Title: Phosphorylation changes in human MDA-MB-231 breast cancer cells after 24 h of the MNK/p70S6K inhibitor HSND80

MDA-MB-231 triple-negative breast cancer cells were treated with 500 nM HSND80 or DMSO for 24 hours. Phosphopeptides were then enriched and quantified by label-free mass spectrometry. HSND80 is a ponatinib analog that inhibits MNK1/2, regulators of eIF4E-dependent translation, and p70S6K, an mTOR effector kinase.

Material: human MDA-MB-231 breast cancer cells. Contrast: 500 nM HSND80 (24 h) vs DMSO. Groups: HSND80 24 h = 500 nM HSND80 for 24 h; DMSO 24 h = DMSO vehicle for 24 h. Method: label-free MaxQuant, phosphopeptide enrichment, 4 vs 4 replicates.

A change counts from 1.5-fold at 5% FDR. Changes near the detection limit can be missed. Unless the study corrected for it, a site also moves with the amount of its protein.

Of 2060 phosphorylation sites tested, 54 were higher and 96 lower in “HSND80 24 h” than in “DMSO 24 h”.

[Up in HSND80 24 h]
ESYT2 S691 (Extended synaptotagmin-2) [A0FGR8]: 6.7x, 2/2 agree; TPD52 S176 (Tumor protein D52) [P55327]: 6.6x, 3/3 agree; SPECC1L S384 (Cytospin-A) [Q69YQ0]: 4.4x, 4/4 agree; OPTN S342 (Optineurin) [Q96CV9]: 4.3x, 4/4 agree; CLK4 S136 (Dual specificity protein kinase CLK4) [Q9HAZ1]: 4.1x, 3/3 agree; SERBP1 S330 (SERPINE1 mRNA-binding protein 1) [Q8NC51]: 3.8x, 4/4 agree; TOP2B S1304 (DNA topoisomerase 2-beta) [A0A8V8TP20]: 3.2x, 3/3 agree; SRRM1 S781 (Serine/arginine repetitive matrix protein 1) [Q8IYB3]: 3.2x, 2/2 agree; TMPO T160 (Lamina-associated polypeptide 2, isoform alpha) [P42166]: 3.2x, 4/4 agree; HMGA1 S44 (High mobility group protein HMG-I/HMG-Y) [P17096]: 3.1x, 4/4 agree; SEC22B S137 (Vesicle-trafficking protein SEC22b) [O75396]: 3.1x, 4/4 agree; IRF2BP2 S457 (Interferon regulatory factor 2-binding protein 2) [Q7Z5L9]: 3x, 4/4 agree.
AHNAK S1452 (Neuroblast differentiation-associated protein AHNAK) [Q09666]: 2.7x, 3/3 agree; SASH1 S90 (SAM and SH3 domain-containing protein 1) [O94885]: 2.6x, 4/4 agree; SRRM2 S2449 (Serine/arginine repetitive matrix protein 2) [Q9UQ35]: 2.6x, 3/3 agree; KAT6A S1089 (Histone acetyltransferase KAT6A) [Q92794]: 2.6x, 3/3 agree; ANP32A T15 (Acidic leucine-rich nuclear phosphoprotein 32 family member A) [P39687]: 2.6x, 4/4 agree; TBC1D9B S411 (TBC1 domain family member 9B) [Q66K14]: 2.6x, 4/4 agree; PDCD4 S457 (Programmed cell death protein 4) [Q53EL6]: 2.5x, 3/3 agree; AHNAK S5400 (Neuroblast differentiation-associated protein AHNAK) [Q09666]: 2.5x, 4/4 agree; PEA15 S116 (Astrocytic phosphoprotein PEA-15) [Q15121]: 2.5x, 4/4 agree; THRAP3 S575 (Thyroid hormone receptor-associated protein 3) [Q9Y2W1]: 2.4x, 3/3 agree; DNAJC5 S10 (DnaJ homolog subfamily C member 5) [Q9H3Z4]: 2.4x, 3/3 agree; SLC1A5 S539 (Neutral amino acid transporter B(0)) [Q15758]: 2.3x, 3/3 agree.
FLNC S2233 (Filamin-C) [Q14315]: 2.3x, 4/4 agree; ARHGEF2 S782 (Rho guanine nucleotide exchange factor 2) [Q92974]: 2.3x, 3/3 agree; PDCD4 S94 (Programmed cell death protein 4) [Q53EL6]: 2.3x, 3/3 agree; CDC42BPB S1690 (Serine/threonine-protein kinase MRCK beta) [Q9Y5S2]: 2.2x, 3/3 agree; ZC3H11A S290 (Zinc finger CCCH domain-containing protein 11A) [O75152]: 2.2x, 4/4 agree; EAF1 S165 (ELL-associated factor 1) [Q96JC9]: 2.2x, 4/4 agree; FAM21C S619 (WASH complex subunit FAM21C) [E7ESD2]: 2.1x, 4/4 agree; MTFR1L S238 (Mitochondrial fission regulator 1-like) [Q9H019]: 2.1x, 3/3 agree; KANK2 S540 (KN motif and ankyrin repeat domain-containing protein 2) [Q63ZY3]: 2.1x, 4/4 agree; MARCKSL1 S104 (MARCKS-related protein) [P49006]: 2.1x, 4/4 agree; RETREG3 S435 (Reticulophagy regulator 3) [Q86VR2]: 2x, 3/3 agree; MIA2 S1144 (Melanoma inhibitory activity protein 2) [Q96PC5]: 2x, 3/3 agree.
HNRNPUL1 S194 (Heterogeneous nuclear ribonucleoprotein U-like protein 1) [Q9BUJ2]: 1.9x, 4/4 agree; SF3B1 S129 (Splicing factor 3B subunit 1) [O75533]: 1.9x, 3/3 agree; SAFB S604 (Scaffold attachment factor B1) [Q15424]: 1.9x, 3/3 agree; MDC1 T1608 (Mediator of DNA damage checkpoint protein 1) [Q14676]: 1.9x, 3/3 agree; PLEC S1721 (Plectin) [Q15149]: 1.9x, 3/3 agree; MYO18A S1970 (Unconventional myosin-XVIIIa) [Q92614]: 1.8x, 3/3 agree; KAT6A S1113 (Histone acetyltransferase KAT6A) [Q92794]: 1.8x, 3/3 agree; KANK2 S375 (KN motif and ankyrin repeat domain-containing protein 2) [Q63ZY3]: 1.8x, 3/3 agree; ABLIM1 S655 (Actin-binding LIM protein 1) [O14639]: 1.8x, 3/3 agree; MIDEAS S461 (Mitotic deacetylase-associated SANT domain protein) [Q6PJG2]: 1.7x, 4/4 agree; HNRNPUL2 S228 (Heterogeneous nuclear ribonucleoprotein U-like protein 2) [Q1KMD3]: 1.7x, 3/3 agree; SLC9A1 S785 (Sodium/hydrogen exchanger 1) [P19634]: 1.7x, 3/3 agree.
ZDHHC5 S554 (Palmitoyltransferase ZDHHC5) [Q9C0B5]: 1.7x, 4/4 agree; DDX41 S23 (Probable ATP-dependent RNA helicase DDX41) [Q9UJV9]: 1.7x, 4/4 agree; LMNA S458 (Prelamin-A/C) [P02545]: 1.7x, 4/4 agree; TOMM70 S91 (Mitochondrial import receptor subunit TOM70) [O94826]: 1.6x, 3/3 agree; RBBP6 S1179 (E3 ubiquitin-protein ligase RBBP6) [Q7Z6E9]: 1.6x, 4/4 agree; LMNA S636 (Prelamin-A/C) [P02545]: 1.6x, 4/4 agree.

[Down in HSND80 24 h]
PEA15 S104 (Astrocytic phosphoprotein PEA-15) [Q15121]: 15x, 3/3 agree; ARHGEF11 S556 (Rho guanine nucleotide exchange factor 11) [O15085]: 4.8x, 3/3 agree; TNRC6C S778 (Trinucleotide repeat-containing gene 6C protein) [Q9HCJ0]: 4.8x, 2/2 agree; DHX29 S200 (ATP-dependent RNA helicase DHX29) [Q7Z478]: 4.5x, 4/4 agree; CAVIN2 S293 (Caveolae-associated protein 2) [O95810]: 4.4x, 3/3 agree; RANGAP1 S442 (Ran GTPase-activating protein 1) [P46060]: 4.1x, 2/2 agree; PALLD S893 (Palladin) [Q8WX93]: 3.9x, 4/4 agree; AHNAK S135 (Neuroblast differentiation-associated protein AHNAK) [Q09666]: 3.8x, 4/4 agree; SCRIB S1348 (Protein scribble homolog) [A0A0G2JNZ2]: 3.8x, 3/3 agree; NAP1L4 S7 (Nucleosome assembly protein 1-like 4) [Q99733]: 3.8x, 3/3 agree; NIBAN2 S696 (Protein Niban 2) [Q96TA1]: 3.7x, 4/4 agree; NIBAN2 S691 (Protein Niban 2) [Q96TA1]: 3.7x, 4/4 agree; SKP1 T131 (S-phase kinase-associated protein 1) [P63208]: 3.7x, 3/3 agree; TPD52L2 S12 (Tumor protein D54) [O43399]: 3.6x, 4/4 agree.
LIG3 S210 (DNA ligase 3) [P49916]: 3.6x, 3/3 agree; DNMBP S659 (Dynamin-binding protein) [Q6XZF7]: 3.5x, 2/2 agree; SLC9A3R2 S20 (Na(+)/H(+) exchange regulatory cofactor NHE-RF2) [H3BN50]: 3.1x, 2/2 agree; SLC35B2 S427 (Adenosine 3'-phospho 5'-phosphosulfate transporter 1) [Q8TB61]: 3.1x, 3/3 agree; FOXK2 S398 (Forkhead box protein K2) [Q01167]: 3.1x, 3/3 agree; PACS1 S534 (Phosphofurin acidic cluster sorting protein 1) [Q6VY07]: 3.1x, 4/4 agree; BAIAP2 S325 (Brain-specific angiogenesis inhibitor 1-associated protein 2) [Q9UQB8]: 3.1x, 3/3 agree; NIBAN2 S681 (Protein Niban 2) [Q96TA1]: 3x, 2/2 agree; ZYX S143 (Zyxin) [Q15942]: 3x, 3/3 agree; SCRIB S835 (Protein scribble homolog) [A0A0G2JNZ2]: 2.9x, 3/3 agree; NIBAN2 S641 (Protein Niban 2) [Q96TA1]: 2.9x, 3/3 agree; POLR1G S136 (DNA-directed RNA polymerase I subunit RPA34) [O15446]: 2.9x, 4/4 agree; POLR1G S128 (DNA-directed RNA polymerase I subunit RPA34) [O15446]: 2.8x, 4/4 agree; NCL S67 (Nucleolin) [P19338]: 2.8x, 3/3 agree.
CALD1 S789 (Caldesmon) [Q05682]: 2.7x, 3/3 agree; CDYL S201 (Chromodomain Y-like protein) [Q9Y232]: 2.7x, 3/3 agree; TBC1D9B S435 (TBC1 domain family member 9B) [Q66K14]: 2.7x, 3/3 agree; MECP2 S216 (Methyl-CpG-binding protein 2) [P51608]: 2.7x, 4/4 agree; WAPL S544 (Wings apart-like protein homolog) [Q7Z5K2]: 2.6x, 2/2 agree; STMN1 S25 (Stathmin) [P16949]: 2.6x, 4/4 agree; CCDC82 T227 (Coiled-coil domain-containing protein 82) [Q8N4S0]: 2.6x, 2/2 agree; KRT8 S432 (Keratin, type II cytoskeletal 8) [P05787]: 2.5x, 4/4 agree; EIF2AK2 S83 (Interferon-induced, double-stranded RNA-activated protein kinase) [P19525]: 2.5x, 3/3 agree; CDKN3 S14 and/or S15 (Cyclin-dependent kinase inhibitor 3) [Q16667]: 2.5x, 2/2 agree; SPATS2L S195 (SPATS2-like protein) [Q9NUQ6]: 2.5x, 4/4 agree; OPTN S526 (Optineurin) [Q96CV9]: 2.4x, 3/3 agree; SH3PXD2A S1056 (SH3 and PX domain-containing protein 2A) [Q5TCZ1]: 2.4x, 4/4 agree; SNTB2 S95 (Beta-2-syntrophin) [Q13425]: 2.4x, 3/3 agree.
EPS8L2 S28 (Epidermal growth factor receptor kinase substrate 8-like protein 2) [Q9H6S3]: 2.4x, 2/2 agree; TACC1 S276 (Transforming acidic coiled-coil-containing protein 1) [O75410]: 2.4x, 4/4 agree; OPTN S198 (Optineurin) [Q96CV9]: 2.4x, 3/3 agree; DNMT1 S127 (DNA (cytosine-5)-methyltransferase 1) [P26358]: 2.3x, 4/4 agree; HSPH1 S809 (Heat shock protein 105 kDa) [Q92598]: 2.3x, 3/3 agree; PPP2R3A S562 (Serine/threonine-protein phosphatase 2A regulatory subunit B'' subunit alpha) [Q06190]: 2.3x, 2/2 agree; CAP1 S308 (Adenylyl cyclase-associated protein 1) [Q01518]: 2.3x, 4/4 agree; ZYX S267 (Zyxin) [Q15942]: 2.2x, 4/4 agree; ATAD2 S327 (ATPase family AAA domain-containing protein 2) [Q6PL18]: 2.2x, 3/3 agree; CDK17 S137 (Cyclin-dependent kinase 17) [Q00537]: 2.2x, 4/4 agree; RPL14 S139 (Large ribosomal subunit protein eL14) [P50914]: 2.2x, 4/4 agree; STMN1 S31 (Stathmin) [P16949]: 2.2x, 2/2 agree; NPM1 S293 (Nucleophosmin) [P06748]: 2.2x, 3/3 agree; NUCKS1 T179 (Nuclear ubiquitous casein and cyclin-dependent kinase substrate 1) [Q9H1E3]: 2.2x, 4/4 agree.
PRDM2 S1484 (PR domain zinc finger protein 2) [Q13029]: 2.2x, 4/4 agree; SH3PXD2A S421 (SH3 and PX domain-containing protein 2A) [Q5TCZ1]: 2.2x, 3/3 agree; MTA2 T505 (Metastasis-associated protein MTA2) [O94776]: 2.2x, 3/3 agree; BCL2L12 S189 (Bcl-2-like protein 12) [Q9HB09]: 2.2x, 4/4 agree; PCBP1 S173 (Poly(rC)-binding protein 1) [Q15365]: 2.1x, 4/4 agree; EGFR T693 (Epidermal growth factor receptor) [P00533]: 2.1x, 3/3 agree; LMNB2 S37 (Lamin-B2) [Q03252]: 2.1x, 3/3 agree; NUP188 S1709 (Nucleoporin NUP188) [Q5SRE5]: 2.1x, 2/2 agree; MIS18BP1 S690 (Mis18-binding protein 1) [Q6P0N0]: 2.1x, 3/3 agree; NOP2 S67 (28S rRNA (cytosine(4447)-C(5))-methyltransferase) [P46087]: 2.1x, 4/4 agree; TANC2 S1579 (Protein TANC2) [Q9HCD6]: 2.1x, 2/2 agree; NIBAN2 S646 (Protein Niban 2) [Q96TA1]: 2.1x, 3/3 agree; ATXN2L S111 (Ataxin-2-like protein) [Q8WWM7]: 2.1x, 3/3 agree; TJAP1 T422 (Tight junction-associated protein 1) [Q5JTD0]: 2x, 4/4 agree.
LMNA T24 (Prelamin-A/C) [P02545]: 2x, 2/2 agree; TJP2 S130 (Tight junction protein 2) [Q9UDY2]: 2x, 3/3 agree; KCTD3 S793 (BTB/POZ domain-containing protein KCTD3) [Q9Y597]: 2x, 2/2 agree; LNPK S227 (Endoplasmic reticulum junction formation protein lunapark) [Q9C0E8]: 2x, 4/4 agree; STK10 S438 (Serine/threonine-protein kinase 10) [O94804]: 2x, 3/3 agree; MORC2 T723 (ATPase MORC2) [Q9Y6X9]: 2x, 3/3 agree; CENPB S156 (Major centromere autoantigen B) [P07199]: 1.9x, 3/3 agree; PRRC2A S1219 (Protein PRRC2A) [P48634]: 1.9x, 4/4 agree; CENPF S3054 (Centromere protein F) [P49454]: 1.9x, 4/4 agree; LRWD1 S243 (Leucine-rich repeat and WD repeat-containing protein 1) [Q9UFC0]: 1.9x, 3/3 agree; UFD1 S247 (Ubiquitin recognition factor in ER-associated degradation protein 1) [Q92890]: 1.9x, 3/3 agree; SPANXB1 T34 (Sperm protein associated with the nucleus on the X chromosome B1) [Q9NS25]: 1.9x, 3/3 agree; NSD3 S150 (Histone-lysine N-methyltransferase NSD3) [Q9BZ95]: 1.9x, 3/3 agree; GTPBP1 S24 (GTP-binding protein 1) [O00178]: 1.9x, 3/3 agree.
GRK2 S670 (Beta-adrenergic receptor kinase 1) [P25098]: 1.8x, 3/3 agree; POLA1 S209 (DNA polymerase alpha catalytic subunit) [P09884]: 1.8x, 3/3 agree; UBAP2L S609 (Ubiquitin-associated protein 2-like) [Q14157]: 1.8x, 4/4 agree; MLLT3 S483 (Protein AF-9) [P42568]: 1.7x, 4/4 agree; GDI2 S61 (Rab GDP dissociation inhibitor beta) [P50395]: 1.7x, 4/4 agree; NEDD4L S448 (E3 ubiquitin-protein ligase NEDD4-like) [Q96PU5]: 1.7x, 3/3 agree; LIMA1 S362 (LIM domain and actin-binding protein 1) [Q9UHB6]: 1.7x, 3/3 agree; ANKLE2 S662 (Ankyrin repeat and LEM domain-containing protein 2) [Q86XL3]: 1.6x, 3/3 agree; DCAF1 S197 (DDB1- and CUL4-associated factor 1) [Q9Y4B6]: 1.6x, 3/3 agree; DAP S3 (Death-associated protein 1) [P51397]: 1.6x, 4/4 agree; MAP1S S759 (Microtubule-associated protein 1S) [Q66K74]: 1.6x, 4/4 agree; PAK2 S2 (Serine/threonine-protein kinase PAK 2) [Q13177]: 1.6x, 4/4 agree.

PEA15 S104 shows the largest decrease, and several NIBAN2 sites, two POLR1G sites and SCRIB sites also fall. Rising sites include PDCD4 S94 and S457 and PEA15 S116. Site levels are not corrected for protein abundance, and the broad kinase spectrum of ponatinib-like compounds means some changes may be off-target.